== Yeast stationary-phase proteome after growth in glycerol/ethanol versus glucose medium ==

Saccharomyces cerevisiae was grown to stationary phase either in glycerol plus ethanol (YPGE), which forces respiratory growth from the start, or in glucose (YPD), where cells ferment first and respire only after the diauxic shift. By stationary phase both cultures depend on respiration, so their proteomes are expected to be broadly similar.

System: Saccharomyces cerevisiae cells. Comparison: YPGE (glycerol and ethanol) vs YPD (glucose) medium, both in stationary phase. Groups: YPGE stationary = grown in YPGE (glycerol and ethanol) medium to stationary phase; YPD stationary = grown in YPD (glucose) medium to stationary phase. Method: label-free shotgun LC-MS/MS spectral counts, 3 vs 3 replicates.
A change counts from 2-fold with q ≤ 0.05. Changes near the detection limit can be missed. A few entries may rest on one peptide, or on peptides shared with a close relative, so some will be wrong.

Of 3532 proteins tested, 1 was higher and none lower in “YPGE stationary” than in “YPD stationary”.

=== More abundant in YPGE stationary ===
Small ribosomal subunit protein eS1B (RPS1B) [P23248]: 11-fold, q=0.003.

The small ribosomal subunit protein eS1B (RPS1B) is higher in glycerol/ethanol-grown cells, and several other ribosomal proteins tend in the same direction. RPS1B is nearly identical to its paralog RPS1A, so assigning peptides between the two is uncertain.